## Dicarboxylate MFS transporter (pcaT) in Pseudomonas putida [Q88N38]

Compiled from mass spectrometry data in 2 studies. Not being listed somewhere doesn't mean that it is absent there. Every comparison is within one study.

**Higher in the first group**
• Pseudomonas putida KT2440 engineered strain 2595; 24 h vs 8 h in deepwell plates: 2.7x (n=3)
• Pseudomonas putida KT2440 engineered strain 2595; 24 h vs 8 h in tubes: 8.6x (n=3)
• Pseudomonas putida KT2440 engineered strain 2595; 48 h vs 8 h in tubes: 9.7x (n=3)
• rhamnolipid-producing Pseudomonas putida JAG1 (KT2440 derivative) cells grown in M9 mineral medium; acetate vs glucose as sole carbon source: 6.7x (n=5)